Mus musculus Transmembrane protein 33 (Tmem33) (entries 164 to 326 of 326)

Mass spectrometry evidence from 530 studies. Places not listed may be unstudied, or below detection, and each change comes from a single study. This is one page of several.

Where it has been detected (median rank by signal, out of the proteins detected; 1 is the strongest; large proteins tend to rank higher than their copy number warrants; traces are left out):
- T-cell blasts	no. 2000 of 4100 (1 study)
- mesangial cells	no. 1800 of 3500 (1 study)
- right ventricle	no. 2100 of 4800 (2 studies, 1600 to 2600)
- nucleus accumbens	no. 2300 of 5400 (1 study)
- gastrocnemius muscle	no. 2000 of 4100 (3 studies, 1300 to 2800)
- posterior presomitic mesoderm	no. 2700 of 7400 (1 study)
- neural retina	no. 2500 of 6200 (2 studies, 1400 to 3500)
- cortical astrocytes	no. 2500 of 6500 (1 study)
- neural stem cells	no. 2000 of 4000 (3 studies, 2000 to 2400)
- striatum	no. 2400 of 5700 (5 studies, 1400 to 3200)
- mIMCD3 cells	no. 2400 of 5400 (1 study)
- glomerulus	no. 2100 of 4200 (3 studies, 1700 to 3300)
- peritoneal exudate cells	no. 2300 of 4700 (1 study)
- pericytes	no. 2300 of 5000 (1 study)
- B16-F10 cells	no. 2900 of 7400 (1 study)
- spermatocytes	no. 2800 of 7000 (1 study)
- circle of Willis	no. 2100 of 4000 (1 study)
- sciatic nerve	no. 2700 of 6700 (4 studies, 2600 to 2900)
- pre-B cells	no. 1900 of 3100 (1 study)
- synovial fluid cells	no. 1900 of 3100 (1 study)
- forepaw	no. 2000 of 3500 (1 study)
- left ventricle	no. 2300 of 4800 (3 studies, 1600 to 2400)
- pancreatic epithelial cells	no. 2500 of 5400 (1 study)
- saliva	no. 1800 of 2700 (1 study)
- liver sinusoidal endothelial cells	no. 2700 of 6500 (1 study)
- thalamus	no. 3200 of 8800 (1 study)
- γδT17 cells	no. 2700 of 6100 (1 study)
- embryo	no. 2500 of 5400 (2 studies, 2200 to 2900)
- B cells	no. 2700 of 6000 (1 study)
- spleen B cells	no. 2700 of 5900 (2 studies, 2400 to 3000)
- bone marrow monocytes	no. 2200 of 4100 (1 study)
- neocortex	no. 2500 of 5100 (1 study)
- submandibular gland	no. 2200 of 3900 (1 study)
- gastruloids	no. 2500 of 5000 (1 study)
- forebrain	no. 3100 of 7600 (1 study)
- osteoclasts	no. 2100 of 3400 (1 study)
- B16 cells	no. 2700 of 5600 (1 study)
- muscle	no. 2100 of 3500 (1 study)
- blood progenitor cells	no. 3400 of 8300 (1 study)
- colon epithelium (Mus musculus with Citrobacter rodentium)	no. 3000 of 6300 (1 study)
- tenocytes	no. 3000 of 6200 (1 study)
- heart	no. 2600 of 4800 (11 studies, middle half 2500 to 2900)
- marginal zone B cells	no. 2700 of 4900 (1 study)
- splenic marginal zone B cells	no. 2700 of 4900 (1 study)
- soleus muscle	no. 2700 of 5000 (3 studies, 2200 to 2900)
- CD4+ T cells	no. 3300 of 7100 (5 studies, 1900 to 4100)
- activated CD4+ T cells	no. 2700 of 4600 (2 studies, 2500 to 2800)
- muscle stem cells	no. 3000 of 5900 (2 studies, 1600 to 4400)
- cultured hippocampal neurons	no. 2600 of 4400 (1 study)
- sublingual gland	no. 2500 of 3900 (1 study)
- prefrontal cortex	no. 3000 of 5600 (4 studies, 2900 to 3700)
- CGR8 cells	no. 3100 of 6000 (1 study)
- back skin	no. 2400 of 3600 (1 study)
- naive CD8+ T cells	no. 2800 of 4700 (2 studies, 2800 to 2900)
- colon (Mus musculus with Citrobacter rodentium)	no. 2800 of 4700 (1 study)
- liver endothelial cells	no. 2600 of 4100 (1 study)
- large intestine	no. 3500 of 7300 (1 study)
- hippocampal CA pyramidal cell layer	no. 2500 of 3800 (1 study)
- MII oocytes	no. 3000 of 5200 (2 studies, 2400 to 3700)
- cecum	no. 2700 of 4200 (1 study)
- spermatogonia	no. 3600 of 7300 (1 study)
- cortico-hippocampal neurons	no. 2600 of 3800 (1 study)
- Th2 cells	no. 3700 of 7200 (2 studies, 2900 to 4500)
- calvaria	no. 3000 of 4600 (1 study)
- heart left ventricle	no. 3300 of 5100 (2 studies, 3300 to 3400)
- LLC cells	no. 3500 of 5500 (1 study)
- embryo head	no. 4200 of 7400 (1 study)
- lymph node T cells	no. 4200 of 7000 (1 study)
- MutuDC cells	no. 4200 of 6400 (1 study)
- pluripotent stem cells	no. 4400 of 7000 (1 study)
- MH22a cells	no. 4400 of 6300 (1 study)
- ML-1 cells	no. 4700 of 7000 (1 study)

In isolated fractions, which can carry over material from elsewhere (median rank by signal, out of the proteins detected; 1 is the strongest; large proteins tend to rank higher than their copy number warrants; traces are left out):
- lung, extracellular vesicles	no. 210 of 2600 (1 study)
- small intestinal epithelial cells, membranes	no. 430 of 6400 (1 study)
- bone marrow, membranes	no. 520 of 8500 (1 study)
- brain, extracellular vesicles	no. 400 of 3700 (1 study)
- liver, mitochondria	no. 480 of 2700 (1 study)
- adipocytes, extracellular vesicles	no. 380 of 1800 (1 study)
- cortical neurons, membranes	no. 400 of 1900 (1 study)
- embryonic stem cells, cell surface	no. 300 of 1000 (1 study)
- mesothelial cells, membranes	no. 900 of 6000 (1 study)
- hepatic stellate cells, membranes	no. 800 of 3900 (1 study)
- striatum, synaptosomes	no. 1200 of 7800 (1 study)
- hippocampus, synaptosomes	no. 1100 of 5600 (2 studies, 850 to 1300)
- cerebral cortex, synaptosomes	no. 1300 of 8100 (1 study)
- gastrocnemius muscle, soluble fraction	no. 960 of 4300 (1 study)
- E0771 LM2 cells, plasma membrane	no. 900 of 3300 (1 study)
- gonadal white adipocytes, culture medium	no. 1300 of 6900 (1 study)
- J774 macrophages, light membranes	no. 900 of 3100 (1 study)
- cortical neuron soma, soma	no. 1200 of 5800 (1 study)
- liver, membranes	no. 970 of 3400 (1 study)
- brown adipocytes, mitochondria	no. 940 of 3200 (1 study)
- retina, membranes	no. 1100 of 4200 (1 study)
- cerebral cortex, cytosol	no. 1700 of 8200 (1 study)
- hippocampus, cytosol	no. 2000 of 7800 (1 study)

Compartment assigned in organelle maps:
- endoplasmic reticulum and golgi apparatus	E14TG2a cells
- endoplasmic reticulum	cortical neurons

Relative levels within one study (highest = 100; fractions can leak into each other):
- liver 100, kidney 56, brain 40
- kidney 100, lung 99, spleen 70, thymus 40
- blastocyst 100, morula 59, 8-cell embryo 42, 4-cell embryo 39, down to late 2-cell embryo 27
- cultured microglia 100, microglia 88, BV-2 cells 44
- brain 100, bone marrow 87, spleen 78, gonadal adipose tissue 75, down to skeletal muscle 25
- dorsal root ganglion 100, dorsal spinal cord 77, paw skin 44, sciatic nerve 37
- fractions of neural stem cells: whole 100, nucleus 79, cytosol 22
- fractions of 4T1 cells: blebbisomes 100, 2800 g pellet 46, motile vesicles 44, large extracellular vesicles 28, down to small extracellular vesicles 5

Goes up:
- obese vs lean mice, SEC-isolated AdEVs, in adipocyte-derived extracellular vesicles from epididymal white adipose tissue of male C57BL/6J mice, isolated by size-exclusion chromatography: 2.4x (n=4)
- LPS + IL-4 stimulation vs naive, in primary B cells from mouse lymph nodes, activated in culture: 1.8x (n=3)
- LPS and IL-4 (24 h) vs naive, in CD19+ B cells sorted from lymph nodes of adult C57BL/6 mice: 2x (n=3)
- anti-IgM (40 h) vs naive, in B cells purified from lymph nodes of adult C57BL/6 mice: 1.7x (n=3)
- anti-IgM + anti-CD40 (40 h) vs naive, in B cells purified from lymph nodes of adult C57BL/6 mice: 1.9x (n=3)
- anti-IgM + anti-CD40 + IL-4 (40 h) vs naive, in B cells purified from lymph nodes of adult C57BL/6 mice: 1.8x (n=3)
- Compound 27 Elovl1 inhibitor (5 days) vs vehicle, in cytoplasmic fraction of bone marrow cells from INR leukemic mice co-cultured with bone marrow endothelial cells: 1.5x (n=3)
- Compound 27 Elovl1 inhibitor (7 days) vs vehicle, in membrane fraction of bone marrow cells from INR leukemic mice co-cultured with bone marrow endothelial cells: 1.6x (n=3)
- CD3/CD28 activation for 24 h vs non-stimulated, empty vector, in primary CD4+ T cells from mice transduced with an empty vector: 2.1x (n=4)
- CD3/CD28 activation for 48 h vs non-stimulated, empty vector, in primary CD4+ T cells from mice transduced with an empty vector: 2.5x (n=4)
- CYLD-deficient vs wild-type, day 3 of reprogramming, in mouse embryonic fibroblasts and early iPSC colonies during reprogramming with Yamanaka factors: 1.9x (n=3)
- CYLD-deficient vs wild-type, day 4 of reprogramming, in mouse embryonic fibroblasts and early iPSC colonies during reprogramming with Yamanaka factors: 1.7x (n=3)
- Bud23 knockout (Mck-Cre) vs Cre-negative littermate control, in hearts of 26-day-old Bud23 fl/fl mice: 1.5x (n=3)
- 4 weeks vs 1 week of age, in kidney of C57BL/6J mice: 1.9x (n=10)
- hepatocyte-specific Atg7 knockout vs control, in cytoplasmic fraction of livers from 3-month-old C57BL/6 mice: 1.6x
- IgE, IL-4 and IL-33 vs untreated, in cultured primary mouse mast cells: 1.5x (n=4)
- day 21 vs day 7 of osteogenic differentiation, in matrix vesicles isolated from extracellular matrix of MC3T3-E1 mouse osteoblast cultures: 2x (n=3)
- osmotic stress (sucrose 450 mosm/L, 24 h) vs control medium, both mock transfected, in mouse embryonic fibroblast (MEF) cells: 1.6x (n=5)
- osmotic stress (sucrose 450 mosm/L, 24 h) vs control medium, both Bpgm knockdown, in mouse embryonic fibroblast (MEF) cells: 1.7x (n=5)
- 24 h activation with anti-CD3/CD28 vs resting, young mice, in naive CD4+ T cells purified from spleens of mice: 2.7x (n=3)
- zygotene vs leptotene spermatocytes, in sorted male germ cells from mouse testis: 1.7x (n=3)
- high-fat diet vs control diet, in subcutaneous white adipose tissue of adult male C57BL/6 mice: 1.7x (n=6)
- pathogenic Th2 (TSLP + anti-GITR) vs classical Th2 polarisation, in HDAC1 knockout cells, in in vitro polarised CD4+ T cells from spleen and lymph nodes of mice: 1.4x (n=4)

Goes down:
- Myc knockout vs control, in splenic follicular B cells from mice, sorted and activated in culture with anti-IgM and IL-4 for 24 h: 1.7x (n=3)
- DSS colitis day 10 vs healthy, in decellularized extracellular matrix of colon from mice: quantified only in healthy (n=5)
- 8 weeks high-fat diet vs 8 weeks regular chow, in epididymal visceral white adipose tissue of mice: 2.2x (n=5)
- 4 weeks high-fat diet then 4 weeks chow vs 8 weeks regular chow, in epididymal visceral white adipose tissue of mice: 2x (n=5)
- medium from Atg7 knockout adipocytes vs medium from wild type adipocytes, both on high-fat diet, in medium conditioned for 24 h by gonadal white adipose tissue adipocytes from high-fat-diet-fed mice: 1.7x (n=4)
- differentiated enterocyte-like state (Wnt inhibition with IWP-2) vs crypt-like state (Wnt stimulation with CHIR99021), in mini-gut organoids grown from mouse Lgr5+ intestinal stem cells in Matrigel: 1.5x (n=3)
- differentiated (Wnt inhibition, IWP-2) vs crypt-like (Wnt stimulation, CHIR99021), in mini-gut organoids grown in Matrigel from mouse Lgr5+ intestinal stem cells: 1.5x (n=3)
- unilateral ureteral obstruction vs sham operation, in kidney of adult mice: 1.6x (n=5)
- hepatocyte Tsc1 knockout with RagA GTP vs wild type, in livers of adult female mice after 24 h fasting: 1.4x (n=4)
- C26 tumour-bearing cachexia vs PBS control, both vehicle-treated, in liver of adult male CD2F1 mice: 1.6x (n=4)
- long-acting glucagon analogue vs vehicle, chow diet, in liver of mice: 1.5x (n=4)
- P0 vs E17, in neocortex lysate of CD-1 mice: 1.7x (n=3)
- E17 vs E15.5, in polysome fraction from neocortex of CD-1 mice: 1.9x (n=3)
- postnatal day 10 vs day 5, in oocytes isolated from mouse ovaries: 1.7x (n=6)
- 14-week-old vs 4-week-old females, in sciatic nerve of C57BL/6J mice: 1.5x (n=3)
- early diplotene vs late pachytene spermatocytes, in sorted male germ cells from mouse testis: 3.8x (n=3)

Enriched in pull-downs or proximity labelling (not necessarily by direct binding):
- astrocyte TurboID endfoot pull-down vs tdTomato control pull-down, both PBS-injected, in streptavidin pull-downs of biotinylated proteins from isolated cortical blood vessels of adult mice with astrocyte-specific AAV expression: quantified only in TurboID PBS (n=3)
- Twinkle-K320E-APEX2 vs empty vector, in APEX2 proximity-labelling streptavidin pull-downs from mouse C2C12 myoblasts: 5x (n=3)
- microcystin-LR beads vs empty beads, double knockout cells, in microcystin-LR bead pull-downs from mouse embryonic fibroblasts: 3.1x (n=3)
- PSD95-FLAG pull-down vs no-FLAG control, in anti-FLAG pull-downs from hippocampus of P150 mice: quantified only in P150 hippocampus WT (n=3)
- photocatalyst CAT-S labeling vs no-catalyst control, in streptavidin pull-downs of mitochondrial proximity-labeled proteins from dissociated kidney cells of healthy C57BL/6 mice: 2.1x (n=3)

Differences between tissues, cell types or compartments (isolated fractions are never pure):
- MoVes vs small EVs, in extracellular vesicles from mouse 4T1 breast cancer cells: 9.5x higher (n=3)
- brain capillary fraction vs whole brain lysate, in Mus musculus: 1.6x higher (n=4)
- cTECs vs mTECs, in Mus musculus: 1.5x lower (n=3)
- crypt region (Paneth cell-enriched) vs smooth muscle, in laser-capture microdissected regions of mouse small intestine: 2x higher (n=3)
- kidney vs brain, in Mus musculus: 1.4x higher (n=2)
- kidney vs liver, ZT4, in Mus musculus nuclear extract: 2.2x lower (n=3)
- kidney vs liver, ZT7, in Mus musculus nuclear extract: 1.9x lower (n=3)
- lobule layer 8 vs lobule layer 1, in hepatocytes sorted by CD73 and E-cadherin from mouse liver: 1.7x lower (n=5)
- liver vs brain, in Mus musculus: 2.5x higher (n=2)
- liver vs brain, in Mus musculus: 1.3x higher (n=2)
- nucleus vs cytosol, in mouse neural stem cells: 3.4x higher (n=4)
- sorted mast cells vs total peritoneal exudate cells, in Mus musculus: 1.7x higher (n=6)
- TIS vs parental cell lysate, in Mus musculus T-cell blasts: 3.3x lower (n=3)
- thymus vs spleen, in Mus musculus: 1.9x lower (n=3)